**Iqsec (FI21420p1), Drosophila melanogaster**

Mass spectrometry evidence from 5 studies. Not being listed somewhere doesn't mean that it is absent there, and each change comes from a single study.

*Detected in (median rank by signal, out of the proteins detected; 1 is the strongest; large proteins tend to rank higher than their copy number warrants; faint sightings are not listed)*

* head [no. 3100 of 5800 (2 studies, 2900 to 3400)]
* prepupa [no. 4300 of 6900 (1 study)]

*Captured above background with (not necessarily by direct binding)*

* anti-BRP immunoprecipitation vs IgG control — immunoprecipitates from synaptosome preparations of adult Drosophila melanogaster heads — 54x (n=4)
* Hrp48-GFP pull-down vs GFP alone — anti-GFP pull-downs from ovaries of transgenic Drosophila melanogaster flies — quantified only in Hrp48 (n=3)
* Nanos-GFP pull-down vs GFP alone — anti-GFP pull-downs from ovaries of transgenic Drosophila melanogaster flies — quantified only in Nanos (n=3)
* Vasa-GFP pull-down vs GFP alone — anti-GFP pull-downs from ovaries of transgenic Drosophila melanogaster flies — quantified only in Vasa (n=3)